Pseudomonas putida rlmB – 23S rRNA (guanosine-2'-O-)-methyltransferase RlmB

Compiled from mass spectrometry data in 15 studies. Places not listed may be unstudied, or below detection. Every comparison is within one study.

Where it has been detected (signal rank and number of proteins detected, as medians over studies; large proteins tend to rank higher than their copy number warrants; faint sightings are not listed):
- cultured cells  rank 1000 of 2000 (15 studies, middle half 810 to 1100)

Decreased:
- 48 h vs 8 h in deepwell plates [Pseudomonas putida KT2440 engineered strain 2595]: 1.6x (n=3)
- CRISPRi of PP_0812, PP_0815 vs control strain [Pseudomonas putida KT2440 isoprenol-producing CRISPRi strains]: 1.6x (n=3)
- CRISPRi of PP_0813, PP_1769, PP_4189 vs control strain [Pseudomonas putida KT2440 isoprenol-producing CRISPRi strains]: 2.3x (n=3)
- 50 uM PQQ vs DMSO, start-phase culture [Pseudomonas putida KT2440 cells]: 1.6x (n=4)